== GLG1 – Uncharacterized protein, Cavia porcellus ==

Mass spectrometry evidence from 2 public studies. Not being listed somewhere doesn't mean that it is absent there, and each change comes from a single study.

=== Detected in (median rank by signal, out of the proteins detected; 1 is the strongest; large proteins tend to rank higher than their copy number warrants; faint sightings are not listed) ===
  sclera [#140 of 6100 (1 study)]
  retina [#300 of 6600 (1 study)]
  choroid [#320 of 6700 (1 study)]
  cochlea [#810 of 1300 (1 study)]